PG 20:0_22:6

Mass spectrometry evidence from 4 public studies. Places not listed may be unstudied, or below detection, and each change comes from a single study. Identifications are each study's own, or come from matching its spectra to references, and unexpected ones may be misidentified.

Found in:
• left ventricle (Homo sapiens) [2 studies]
• liver (Mus musculus) [1 study]

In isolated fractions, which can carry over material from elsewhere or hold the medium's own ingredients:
• heart, mitochondria (Mus musculus) [1 study]